## TCDM_03084 Inositol-1-monophosphatase, Trypanosoma cruzi

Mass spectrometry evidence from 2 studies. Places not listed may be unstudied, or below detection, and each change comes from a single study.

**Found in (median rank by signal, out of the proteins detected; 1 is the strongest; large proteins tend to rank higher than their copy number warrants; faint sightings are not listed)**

- cultured cells: no. 2100 of 3500 (2 studies, 2000 to 2200)
- cultured cells (Trypanosoma cruzi with Rattus norvegicus): no. 2100 of 3100 (1 study)

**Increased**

- Trypanosoma cruzi Sylvio X10 metacyclic trypomastigotes purified from culture vs Trypanosoma cruzi Sylvio X10 epimastigotes from axenic culture | metacyclic trypomastigotes vs epimastigotes | 1.6x (n=4)
- Trypanosoma cruzi Sylvio X10 amastigotes purified from infected H9-C2 cardiomyocyte cultures vs Trypanosoma cruzi Sylvio X10 epimastigotes from axenic culture | amastigotes vs epimastigotes | 1.7x (n=4)
- Trypanosoma cruzi Sylvio X10 cell culture-derived trypomastigotes from infected H9-C2 cardiomyocyte cultures vs Trypanosoma cruzi Sylvio X10 epimastigotes from axenic culture | cell-derived trypomastigotes vs epimastigotes | 2.1x (n=4)